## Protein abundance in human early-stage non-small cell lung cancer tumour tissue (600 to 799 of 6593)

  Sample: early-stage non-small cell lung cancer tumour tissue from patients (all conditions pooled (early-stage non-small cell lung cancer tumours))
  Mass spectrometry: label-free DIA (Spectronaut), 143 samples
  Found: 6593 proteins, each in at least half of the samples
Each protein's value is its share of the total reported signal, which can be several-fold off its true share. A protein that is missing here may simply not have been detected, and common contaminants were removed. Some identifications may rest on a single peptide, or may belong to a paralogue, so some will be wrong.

STOM: 0.02%; DDX6: 0.02%; TARS1: 0.02%; WNT11: 0.02%, found in 141 of 143; MAPRE1: 0.02%; COL14A1: 0.02%; ZYX: 0.02%; USP5: 0.02%; BBS1: 0.02%; SLC25A3: 0.02%; COL18A1: 0.02%; PSMD2: 0.02%; PSMB3: 0.02%.
ECH1: 0.02%; TUBB6: 0.02%; MOGS: 0.02%; DMXL1: 0.019%; EIF5A: 0.019%; MYLK: 0.019%; DBNL: 0.019%; ACP1: 0.019%; MARS1: 0.019%; OSTC: 0.019%; FKBP4: 0.019%; CNN1: 0.019%; OGDH: 0.019%.
C9: 0.019%; MAGOH/MAGOHB: 0.019%; CYB5A: 0.019%; ATIC: 0.019%; GPX1: 0.019%; RALY: 0.019%; GMPPB: 0.019%; ATP1B1: 0.019%; HDGF: 0.019%; PMM2: 0.019%; TARDBP: 0.019%; MAL2: 0.019%; PSMC6: 0.019%.
HNRNPDL: 0.019%; H1-2: 0.019%; NSFL1C: 0.019%; PLCL2: 0.019%; PANK3: 0.018%; GPD2: 0.018%; PSMB4: 0.018%; SRP9: 0.018%; SSR3: 0.018%; LGMN: 0.018%; EIF1AX: 0.018%; SATB2: 0.018%; GCN1: 0.018%.
SFN: 0.018%; ANXA11: 0.018%; DPM1: 0.018%; SHMT2: 0.018%; RCC2: 0.018%; RPS26: 0.018%; DENND5A: 0.018%; SDHB: 0.018%; PCMT1: 0.018%; ETFA: 0.018%; NIPSNAP2: 0.018%; PSMD14: 0.018%; SSR1: 0.018%.
EFTUD2: 0.018%; PGM2: 0.018%; PDHB: 0.018%; HNRNPR: 0.018%; HRG: 0.018%; ERO1A: 0.018%; NNMT: 0.018%; GNAI3: 0.018%; RPL38: 0.018%; NANS: 0.018%; SOD1: 0.018%; IL13RA2: 0.018%, found in 141 of 143; MANF: 0.018%.
HM13: 0.018%; NSF: 0.018%; RPS21: 0.018%; MYH11: 0.018%; HNRNPF: 0.017%; RARS1: 0.017%; DNAJC19: 0.017%; TTR: 0.017%; CTTN: 0.017%; STOML2: 0.017%; MYOF: 0.017%; PSMA1: 0.017%; NASP: 0.017%.
DDB1: 0.017%; HSPH1: 0.017%; TMEM43: 0.017%; FERMT3: 0.017%; EIF4G1: 0.017%; EIF3L: 0.017%; MPO: 0.017%; NOP58: 0.017%; GNPDA1: 0.017%; CHCHD3: 0.017%; GBP1: 0.017%; SPCS3: 0.017%; HSD17B10: 0.017%.
ESRRA: 0.017%, found in 142 of 143; FERMT2: 0.017%; CLEC7A: 0.017%; RAB5IF: 0.016%, found in 140 of 143; ACAA1: 0.016%; ALDH6A1: 0.016%; SNRPA1: 0.016%; EIF4H: 0.016%; DDX17: 0.016%; VPS26A: 0.016%; CNTRL: 0.016%; JUP: 0.016%; EIF3A: 0.016%.
EIF6: 0.016%; PGLS: 0.016%; SRM: 0.016%; NNT: 0.016%; PYGB: 0.016%; CMC2: 0.016%; SEPTIN11: 0.016%; RPL10: 0.016%; CES1: 0.016%, found in 142 of 143; FBN1: 0.016%; KRTCAP2: 0.016%; NPC2: 0.016%; TWF1: 0.016%.
CAPZA2: 0.016%; ESYT1: 0.016%; TUBA1C: 0.016%; CNP: 0.016%; PFKP: 0.016%; PDLIM7: 0.016%; GARS1: 0.016%; ATP5F1C: 0.016%; CPNE1: 0.016%; PSMD11: 0.016%; LPP: 0.016%; HBZ: 0.016%; RPS24: 0.016%.
PAFAH1B1: 0.016%; EIF2S2: 0.016%; HCLS1: 0.016%; NAGA: 0.016%; TKFC: 0.016%; GKN3P: 0.016%; EIF3G: 0.016%; PACSIN2: 0.016%; SARS1: 0.015%; CISD2: 0.015%; PALLD: 0.015%; SF3B3: 0.015%; HIBADH: 0.015%.
DHX15: 0.015%; TPM1: 0.015%; PSMB9: 0.015%; MIF: 0.015%; SEC11A: 0.015%; ICAM1: 0.015%; PPP1CB: 0.015%; DHRS7: 0.015%; PSMC3: 0.015%; RBBP4: 0.015%; VARS1: 0.015%; TOP1: 0.015%; FBL: 0.015%.
TRAP1: 0.015%; TST: 0.015%; S100A9: 0.015%; KRT20: 0.015%; HEXB: 0.015%; PSMB1: 0.015%; COPZ1: 0.015%; GORASP2: 0.015%; UBE2I: 0.015%; ATP6V0D1: 0.015%; TMT1A: 0.015%; A1BG: 0.015%; TFG: 0.015%.
AGR2: 0.015%; COLGALT1: 0.015%; CAST: 0.015%; CORO1B: 0.015%; PAICS: 0.015%; PHF5A: 0.014%; PSMD3: 0.014%; TMEM109: 0.014%; NDUFS1: 0.014%; ADSS2: 0.014%; CCT5: 0.014%; ARF4: 0.014%; SRSF9: 0.014%.
DDAH2: 0.014%; PPA2: 0.014%; HLA-DQB1: 0.014%; PRMT1: 0.014%; TM9SF3: 0.014%.